# Plasma metabolites in LDL receptor-null mice given oral trifluoroacetate (negative-mode LC-MS)

Plasma was taken from female LDL receptor-null mice after two weeks of daily oral trifluoroacetate (TFA) or PBS vehicle and analysed by untargeted reversed-phase LC-MS in negative ion mode. These mice develop high plasma cholesterol and atherosclerosis. TFA, a common counterion in synthetic peptides, is reported in this study to act through PPAR-alpha, the receptor that promotes peroxisome proliferation and fatty acid breakdown in the liver.

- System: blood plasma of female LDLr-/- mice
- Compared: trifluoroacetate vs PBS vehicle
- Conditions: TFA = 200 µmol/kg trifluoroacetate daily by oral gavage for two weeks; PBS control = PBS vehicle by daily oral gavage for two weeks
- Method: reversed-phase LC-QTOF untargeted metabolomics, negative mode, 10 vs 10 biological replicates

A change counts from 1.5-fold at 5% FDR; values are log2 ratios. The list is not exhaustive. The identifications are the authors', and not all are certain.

Of 8 compounds compared, none was higher and 7 lower in “TFA” than in “PBS control”.

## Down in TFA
- LPC O-18:0 [-0.9, 10/10 agree, q=2e-09]
- LPC 19:0 [-0.8, 10/10 agree, q=8e-09]
- LPC O-16:0 [-0.7, 10/10 agree, q=1e-09]
- LPC O-18:1 [-0.7, 10/10 agree, q=2e-10]
- 3-Hydroxydodecanoic acid [-0.7, 9/10 agree, q=0.01]
- LPC 19:1 [-0.6, 10/10 agree, q=2e-05]
- LPC 15:0 [-0.6, 10/10 agree, q=3e-07]

Every feature reported here is lower with TFA. They are mainly lysophosphatidylcholines, both ether-linked (O-16:0, O-18:0, O-18:1) and odd-chain (15:0, 19:0, 19:1), together with 3-hydroxydodecanoic acid, a medium-chain hydroxy fatty acid. Only a small set of annotated features was reported.